# Ccdc93 Coiled-coil domain-containing protein 93, Mus musculus

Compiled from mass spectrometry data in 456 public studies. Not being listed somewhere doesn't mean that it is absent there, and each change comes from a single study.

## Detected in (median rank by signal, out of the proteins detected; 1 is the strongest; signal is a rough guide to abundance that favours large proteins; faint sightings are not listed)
  Hepa 1-6 cells: no. 400 of 7800 (1 study)
  N9 microglia: no. 410 of 6300 (1 study)
  cortical astrocytes: no. 680 of 6500 (1 study)
  dorsal root ganglion macrophages: no. 430 of 1900 (1 study)
  B16 cells: no. 760 of 5600 (1 study)
  fibroblasts: no. 1100 of 7900 (1 study)
  liver sinusoidal endothelial cells: no. 1000 of 6500 (1 study)
  ML-1 cells: no. 1100 of 7000 (1 study)
  MH22a cells: no. 1100 of 6300 (1 study)
  heart left ventricle: no. 1000 of 5000 (3 studies, 960 to 2300)
  urine: no. 640 of 2000 (1 study)
  circle of Willis: no. 920 of 4000 (1 study)
  cultured microglia: no. 1300 of 7000 (1 study)
  microglia: no. 1200 of 6000 (9 studies, middle half 910 to 1700)
  peritoneal exudate cells: no. 1100 of 4700 (1 study)
  NSC-34 cells: no. 1300 of 6300 (1 study)
  lung fibroblasts: no. 1400 of 7100 (1 study)
  peritoneal macrophages: no. 1300 of 6800 (1 study)
  LLC cells: no. 1300 of 5500 (1 study)
  diaphragm: no. 1400 of 6100 (1 study)
  liver endothelial cells: no. 1200 of 4100 (1 study)
  glomeruli: no. 1800 of 9700 (1 study)
  dorsal root ganglion: no. 1600 of 7900 (3 studies, 1400 to 2300)
  preosteoclasts: no. 1400 of 5600 (1 study)
  alveolar macrophages: no. 1200 of 4000 (1 study)
  peritoneal mast cells: no. 1300 of 4700 (1 study)
  B cells: no. 1600 of 6800 (2 studies, 1000 to 2200)
  muscle stem cells: no. 1500 of 5900 (2 studies, 1300 to 1700)
  back skin dermis: no. 860 of 1900 (1 study)
  bone marrow-derived macrophages: no. 1400 of 5100 (11 studies, middle half 960 to 1700)
  immortalized macrophages: no. 1200 of 3400 (2 studies, 1000 to 1300)
  nucleus pulposus: no. 1300 of 4300 (1 study)
  podocytes: no. 1500 of 5500 (2 studies, 840 to 2100)
  splenic red pulp macrophages: no. 1600 of 6400 (1 study)
  spinal cord macrophages: no. 1900 of 8400 (1 study)
  sciatic nerve: no. 1800 of 7000 (3 studies, 1200 to 2200)
  reprogrammed hepatocytes: no. 1300 of 3800 (1 study)
  BV-2 cells: no. 1600 of 6000 (5 studies, 1400 to 3000)
  E0771 cells: no. 1700 of 6000 (1 study)
  Hoxb8-derived macrophages: no. 1600 of 5100 (2 studies, 1300 to 2000)
  skin fibroblasts: no. 1700 of 5400 (1 study)
  lymph node T cells: no. 2000 of 7000 (1 study)
  B16-F10 cells: no. 2000 of 7400 (1 study)
  forebrain: no. 2100 of 7600 (1 study)
  ear dermis: no. 1100 of 2000 (1 study)
  bone marrow inflammatory monocytes: no. 2000 of 6700 (1 study)
  midbrain: no. 1700 of 5100 (1 study)
  reticulocytes: no. 1200 of 2500 (1 study)
  immortalized bone marrow-derived macrophages: no. 1600 of 4400 (5 studies, 1300 to 2400)
  MutuDC cells: no. 2000 of 6400 (1 study)
  cancer-associated fibroblasts: no. 1900 of 5500 (1 study)
  AML12 cells: no. 1900 of 5600 (2 studies, 1500 to 2300)
  thalamus: no. 2400 of 8800 (1 study)
  ovary: no. 2100 of 6900 (2 studies, 190 to 4000)
  Ba/F3 cells: no. 1900 of 5300 (2 studies)
  glomerular endothelial cells: no. 1600 of 4000 (1 study)
  bone marrow: no. 2300 of 7600 (2 studies, 1900 to 2600)
  kidney: no. 2000 of 5800 (19 studies, middle half 1600 to 2600)
  gonadal adipose tissue: no. 2100 of 6400 (1 study)
  mast cells: no. 2100 of 6600 (1 study)
  embryo head: no. 2300 of 7400 (1 study)
  colon (Mus musculus with Citrobacter rodentium): no. 1800 of 4700 (1 study)
  RAW264.7 cells: no. 1900 of 5100 (4 studies, 1500 to 3100)
  pancreatic islets: no. 2300 of 7200 (4 studies, 2300 to 2600)
  kidney glomerulus: no. 2500 of 8800 (1 study)
  kidney tubules: no. 2100 of 6100 (2 studies)
  spleen B cells: no. 2100 of 5900 (2 studies, 1900 to 2300)
  spinal cord neural stem cells: no. 2000 of 5400 (1 study)
  fetal liver HSPCs: no. 1700 of 3800 (1 study)
  glomerulus: no. 2000 of 5100 (4 studies, 1900 to 2300)
  colon epithelial cells: no. 2100 of 5800 (4 studies, 1500 to 3200)
  striatum: no. 2200 of 6100 (6 studies, 1300 to 4100)
  prefrontal cortex: no. 2100 of 5600 (4 studies, 1300 to 2400)
  testis: no. 2600 of 8400 (3 studies, 770 to 4300)
  primary neurons: no. 2700 of 9200 (1 study)
  bone marrow neutrophils: no. 1700 of 3800 (2 studies, 1500 to 2000)
  cardiac endothelial cells: no. 1300 of 2100 (1 study)
  IMG microglial cells: no. 2500 of 7700 (2 studies, 2400 to 2600)
  BMA3.1A7 cells: no. 2100 of 5500 (1 study)
  spinal cord stem cell cultures: no. 2000 of 4900 (1 study)
  spleen: no. 2400 of 7000 (10 studies, middle half 1800 to 3100)
  macrophages: no. 2100 of 5500 (2 studies, 1400 to 2800)
  large intestine: no. 2500 of 7300 (1 study)
  C2C12 cells: no. 2200 of 6100 (2 studies, 2100 to 2400)
  RAW264.7 cells (Mus musculus with Streptococcus suis): no. 1500 of 2800 (1 study)
  embryonic fibroblasts: no. 2300 of 6400 (18 studies, middle half 1800 to 3100)
  CD8+ T cells: no. 2400 of 6700 (12 studies, middle half 1100 to 3000)
  Th2 cells: no. 2500 of 7200 (2 studies, 2000 to 3000)
  bone marrow-derived macrophages (Mus musculus with Mycobacterium avium): no. 1400 of 2100 (1 study)
  spermatocytes: no. 2500 of 7000 (1 study)
  visceral adipose tissue: no. 2800 of 8700 (1 study)
  blood progenitor cells: no. 2800 of 8300 (1 study)
  pancreatic cancer organoids: no. 2200 of 5100 (1 study)
  AML cells: no. 2300 of 5600 (1 study)
  spinal cord: no. 2300 of 5400 (2 studies, 1400 to 3100)
  subcutaneous adipose tissue: no. 2900 of 8700 (1 study)
  colon: no. 2400 of 6100 (6 studies, 1900 to 4100)
  pluripotent stem cells: no. 2600 of 7000 (1 study)
  lung: no. 2500 of 6300 (13 studies, middle half 2100 to 3200)
  olfactory bulb: no. 2200 of 5200 (2 studies, 2100 to 2400)
  tenocytes: no. 2500 of 6200 (1 study)
  cortical neurons: no. 2400 of 5800 (6 studies, 950 to 4100)
  cerebral cortex: no. 2600 of 6600 (9 studies, middle half 2300 to 2800)
  pericytes: no. 2300 of 5000 (1 study)
  liver: no. 2400 of 5400 (59 studies, middle half 1700 to 3000)
  natural killer cells: no. 2200 of 4600 (2 studies, 1800 to 2600)
  epididymal white adipose tissue: no. 2400 of 5500 (4 studies, 2300 to 4400)
  brain: no. 2500 of 6000 (26 studies, middle half 1900 to 3000)
  NIH-3T3 cells: no. 2500 of 5700 (5 studies, 2000 to 3500)
  J774A.1 cells: no. 2500 of 5900 (1 study)
  pancreas: no. 2900 of 7400 (2 studies, 2600 to 3200)
  naive CD8+ T cells: no. 2300 of 4700 (2 studies, 2000 to 2600)
  lung tumor: no. 2500 of 5500 (1 study)
  head: no. 2500 of 5800 (1 study)
  alveolar type 2 cells: no. 2100 of 3700 (1 study)
  spermatogonia: no. 2900 of 7300 (1 study)
  gonadal white adipocytes: no. 3000 of 7600 (1 study)
  lung neutrophils: no. 2200 of 4200 (1 study)
  liver-recruited macrophages: no. 2300 of 4600 (1 study)
  thoracic aorta: no. 3100 of 7900 (1 study)
  bone marrow-derived dendritic cells (Mus musculus with Murine coronavirus): no. 1700 of 2600 (1 study)
  blood myeloid cells: no. 2700 of 6000 (1 study)
  heart: no. 2400 of 4700 (12 studies, middle half 1600 to 2600)
  hepatocytes: no. 3000 of 7100 (2 studies, 1800 to 4100)
  CD4+ T cells: no. 3000 of 7100 (6 studies, 1700 to 3700)
  subcutaneous white adipose tissue: no. 2800 of 6100 (3 studies, 2100 to 3400)
  mesangial cells: no. 2100 of 3500 (1 study)
  activated B cells: no. 3100 of 7800 (2 studies, 2500 to 3800)
  cortical GFP-negative cells: no. 2400 of 4700 (1 study)
  tendon: no. 1900 of 3000 (2 studies, 1400 to 2400)
  muscle: no. 2100 of 3500 (1 study)
  hypothalamus: no. 2800 of 6200 (6 studies, 2200 to 4200)
  bone marrow-derived dendritic cells: no. 1900 of 2900 (2 studies, 1700 to 2100)
  cultured hippocampal neurons: no. 2400 of 4400 (1 study)
  intestinal crypts: no. 2300 of 4100 (1 study)
  neocortex: no. 2600 of 5100 (1 study)
  GT1-7 cells: no. 2200 of 3700 (1 study)
  cortical neurons (Mus musculus with West Nile virus): no. 2500 of 4800 (1 study)
  Th17 cells: no. 2800 of 6000 (1 study)
  naive CD4+ T cells: no. 2400 of 4200 (2 studies, 2300 to 2500)
  synovial fluid cells: no. 2100 of 3100 (1 study)
  retina: no. 3000 of 6700 (4 studies, 2100 to 4100)
  hippocampus: no. 2700 of 5300 (21 studies, middle half 2400 to 3300)
  astrocytes: no. 3000 of 6800 (2 studies, 2100 to 4000)
  MEF cells: no. 2600 of 5100 (1 study)
  MIN6 cells: no. 2800 of 5600 (2 studies, 1800 to 3800)
  right atrium: no. 2800 of 5500 (2 studies, 2300 to 3200)
  bEnd.3 cells: no. 2700 of 5300 (2 studies, 2300 to 3200)
  adipose tissue: no. 3000 of 6500 (1 study)
  leukemia stem cells: no. 2900 of 6100 (2 studies, 2100 to 3800)
  intestinal organoids: no. 2700 of 5300 (2 studies, 2400 to 3000)
  embryo: no. 2800 of 5400 (2 studies, 2100 to 3400)
  small intestine: no. 2900 of 6000 (2 studies, 2500 to 3400)
  brain endothelial cells: no. 3000 of 6400 (2 studies, 2700 to 3300)
  gastruloids: no. 2800 of 5500 (1 study)
  marginal zone B cells: no. 2700 of 4900 (1 study)
  splenic marginal zone B cells: no. 2700 of 4900 (1 study)
  left atrium: no. 2800 of 5300 (2 studies, 2400 to 3200)
  stomach: no. 3400 of 7700 (3 studies, 2400 to 3800)
  Paneth cells (Mus musculus with Salmonella enterica): no. 2600 of 4600 (1 study)
  cerebellum: no. 3100 of 6300 (6 studies, 1200 to 3400)
  intestinal epithelial cells: no. 3300 of 7300 (1 study)
  Paneth cells: no. 2600 of 4600 (1 study)
  hepatoma cells: no. 3600 of 8600 (1 study)
  activated CD4+ T cells: no. 2600 of 4400 (1 study)
  aorta: no. 2700 of 4800 (1 study)
  soleus muscle: no. 2600 of 4200 (1 study)
  primary hepatocytes: no. 2800 of 4900 (2 studies, 2300 to 3300)
  calvarial osteoblasts: no. 2800 of 4800 (1 study)
  embryonic cerebral cortex: no. 3100 of 6200 (2 studies, 3000 to 3300)
  iKras PDAC cells: no. 2900 of 5100 (1 study)
  hippocampal neurons: no. 3400 of 7300 (2 studies, 3300 to 3500)
  posterior presomitic mesoderm: no. 3400 of 7400 (1 study)
  mixed forebrain culture: no. 2300 of 3300 (1 study)
  anterior presomitic mesoderm: no. 3500 of 7500 (1 study)
  LM3 cells: no. 3100 of 5800 (1 study)
  NCU10K cells: no. 2400 of 3600 (1 study)
  hematopoietic progenitor cells: no. 3300 of 6600 (1 study)
  blood basophils: no. 2500 of 3700 (1 study)
  lung adenocarcinoma cells: no. 3000 of 5500 (1 study)
  paw skin: no. 3400 of 6900 (2 studies, 3200 to 3700)
  colon epithelium (Mus musculus with Citrobacter rodentium): no. 3300 of 6300 (1 study)
  preMegE bone marrow progenitors: no. 2700 of 4200 (1 study)
  blastocyst: no. 2800 of 4400 (3 studies, 2700 to 3100)
  neural retina: no. 3300 of 6200 (2 studies, 2400 to 4100)
  cortico-hippocampal neurons: no. 2600 of 4000 (1 study)
  γδT17 cells: no. 3300 of 6100 (1 study)
  left ventricle: no. 3000 of 4900 (4 studies, 2100 to 3200)
  cortex: no. 2800 of 4200 (1 study)
  cytotoxic T cells: no. 3500 of 6700 (4 studies, 2800 to 3800)
  cecum: no. 2800 of 4200 (1 study)
  Neuro-2a cells: no. 3700 of 7200 (2 studies, 3400 to 4000)
  forebrain excitatory neurons: no. 2900 of 4700 (1 study)
  quadriceps muscle: no. 3000 of 4700 (2 studies, 2700 to 3200)
  brown adipose tissue: no. 3300 of 5600 (4 studies, 1700 to 3800)
  CLU177 cells: no. 2800 of 4100 (1 study)
  distal colon: no. 3400 of 6000 (1 study)
  right ventricle: no. 3100 of 4900 (3 studies, 2300 to 3200)
  embryonic stem cells: no. 3500 of 6200 (8 studies, middle half 2900 to 3900)
  preCFU-E bone marrow progenitors: no. 2900 of 4400 (1 study)
  thymus: no. 4000 of 7900 (2 studies, 3200 to 4800)
  intestine: no. 3900 of 7600 (3 studies, 1700 to 4100)
  pancreatic epithelial cells: no. 3300 of 5400 (1 study)
  activated splenocytes: no. 3300 of 5000 (1 study)
  somites: no. 4000 of 7500 (1 study)
  C2C12 myotubes: no. 3300 of 4700 (2 studies, 1600 to 4900)
  nucleus accumbens: no. 3500 of 5400 (1 study)
  proximal colon: no. 3700 of 5900 (1 study)
  pancreatic cancer cells: no. 4000 of 7100 (1 study)
  MII oocytes: no. 3400 of 5200 (2 studies, 3400 to 3500)
  late 2-cell embryo: no. 3500 of 5200 (2 studies, 3400 to 3600)
  T cells: no. 4200 of 7400 (1 study)
  ileum: no. 3900 of 6100 (1 study)
  skeletal muscle: no. 3900 of 6200 (2 studies, 2500 to 5400)
  cardiac outflow tract: no. 4000 of 6200 (1 study)
  primary myoblasts: no. 3900 of 6000 (1 study)
  CGR8 cells: no. 4000 of 6000 (1 study)
  mammary xenograft tumor (Homo sapiens with Mus musculus): no. 4700 of 8300 (1 study)
  femur: no. 4300 of 6200 (1 study)
  round spermatids: no. 4600 of 7000 (1 study)

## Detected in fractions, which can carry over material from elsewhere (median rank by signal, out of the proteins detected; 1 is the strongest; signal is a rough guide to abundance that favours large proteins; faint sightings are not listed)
  B16-F10 cells, protein aggregates: no. 340 of 1400 (1 study)
  heart left ventricle, soluble fraction: no. 750 of 5500 (1 study)
  bone marrow-derived macrophages, phagosomes: no. 610 of 2100 (1 study)
  liver, post-nuclear supernatant: no. 870 of 3800 (1 study)
  primary myoblasts, cytoplasm: no. 960 of 3800 (1 study)
  cerebral cortex, synaptoneurosomes: no. 1700 of 8600 (1 study)
  brain endothelial cells, extracellular vesicles: no. 1300 of 4900 (1 study)
  bone marrow, membranes: no. 2000 of 8500 (1 study)
  liver, cytoplasm: no. 1900 of 6600 (1 study)
  brain microvessels, microvascular fragments: no. 2300 of 9100 (1 study)

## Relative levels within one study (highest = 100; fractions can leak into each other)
  dorsal spinal cord 100, dorsal root ganglion 57, sciatic nerve 46, paw skin 14

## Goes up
  trametinib plus nintedanib (7 days) vs untreated, in secreted proteins in concentrated culture supernatant of mouse 9091 pancreatic cancer cells: 2.2x (n=3)
  mTOR inhibitor (5 days) vs normal E4.5, in single pre-implantation mouse embryos: 1.5x (n=4)
  72 h vs 0 h, in mouse embryonic stem cell-derived gastruloids: quantified only in 72 h (n=3)
  96 h vs 0 h, in mouse embryonic stem cell-derived gastruloids: quantified only in 96 h (n=3)
  120 h vs 0 h, in mouse embryonic stem cell-derived gastruloids: quantified only in 120 h (n=3)
  day 4 neutrophils vs day 0 progenitors, control cells, in neutrophils differentiated from mouse Hoxb8 cells for 4 days vs mouse Hoxb8 cell-derived progenitors, before differentiation: 1.6x (n=3)
  Pam3CSK4 (100 ng/mL, 6 h) vs untreated, in immortalized bone-marrow-derived macrophages from mice: 1.6x (n=3)
  extracellular Kdo2-lipid A (1 ng/mL, 24 h) vs untreated, in immortalized bone-marrow-derived macrophages from mice: 1.6x (n=3)
  high-fat diet vs regular chow diet, 6 months, in liver of Ldlr-deficient mice: 3.5x (n=6)
  hepatocyte-specific Atg7 knockout vs control, in cytoplasmic fraction of livers from 3-month-old C57BL/6 mice: 1.6x
  4F mini-oocytes (day 21) vs in vivo fully grown oocytes, in oocyte-like cells (mini-oocytes) induced in culture from mouse embryonic stem cells vs fully grown oocytes collected from ovaries of mice: 2.2x (n=3)
  round spermatids vs late diplotene spermatocytes, in sorted male germ cells from mouse testis: 6.5x (n=3)

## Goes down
  activated vs naive, in primary B cells from mouse lymph nodes: 1.7x (n=3)
  anti-IgM (40 h) vs naive, in B cells purified from lymph nodes of adult C57BL/6 mice: 1.5x (n=3)
  anti-IgM + anti-CD40 (40 h) vs naive, in B cells purified from lymph nodes of adult C57BL/6 mice: 1.5x (n=3)
  CD3/CD28 stimulation for 48 h vs not stimulated, Foxk1 knockout, in CD8+ T cells from wild-type mice: 1.6x (n=4)
  48 h of epiblast-like cell induction vs untreated, in mouse embryonic stem cells (E14TG2a) differentiated towards epiblast-like cells: 1.8x (n=4)
  epiblast-like stem cells (72 h) vs 2iL ground state, in mouse E14Tg2a embryonic stem cells: quantified only in 2iL ground state (n=3)
  2iL to serum/LIF for 3 days vs 2iL, in mouse E14Tg2a embryonic stem cells: 2.3x (n=3)
  dTAG-V1 (24 h) vs DMSO, in ZFP143-FKBP knock-in E14 mouse embryonic stem cells: 1.5x (n=4)
  high-fat diet-induced obesity vs chow-fed control, in inguinal white adipose tissue of adult male C57BL/6J mice: 2.5x (n=5)
  postnatal day 5 vs day 2, in oocytes isolated from mouse ovaries: 1.6x (n=6)

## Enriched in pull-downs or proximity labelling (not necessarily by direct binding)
  10 µM sterculic acid vs vehicle, no LPS, in streptavidin pull-downs of biotin-tetrazine clicked proteins from mouse DC2.4 dendritic cells: 7.9x (n=3)
  10 µM sterculic acid vs vehicle, both after 100 ng/mL LPS for 24 h, in streptavidin pull-downs of biotin-tetrazine clicked proteins from mouse DC2.4 dendritic cells: 11x (n=3)

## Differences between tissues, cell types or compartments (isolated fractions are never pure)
  MoVes vs large EVs, in extracellular vesicles from mouse 4T1 breast cancer cells: 4.3x lower (n=3)
  dorsal spinal cord vs dorsal root ganglia, in Mus musculus: 1.7x higher (n=6)
  mesangial cells vs endothelial cells, in Mus musculus: 1.7x lower (n=5)
  podocytes vs endothelial cells, in Mus musculus: 1.9x lower (n=5)

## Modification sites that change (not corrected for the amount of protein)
  S305 phosphorylation (Q7TQK5): JAK2 V617F vs wild-type JAK2, both untreated, in mouse Ba/F3 pro-B cells expressing JAK2: 2x higher (n=4)
  S305 phosphorylation (Q7TQK5): quizartinib (24 h) vs untreated, in mouse Ba/F3 cells expressing FLT3-ITD with the insertion in the juxtamembrane domain: 1.8x lower (n=4)
  S305 phosphorylation (Q7TQK5): HBSS starvation (1 h) vs fed DMEM, in ULK1-re-expressing cells, in ULK1/ULK2 double knockout mouse embryonic fibroblasts: 1.5x higher (n=5)
  S305 phosphorylation (Q7TQK5): 450 mOsm/l medium vs 350 mOsm/l control, both at 37 °C, in quiescent primary lung fibroblasts from mice, grown to confluence in culture: 1.4x lower (n=2)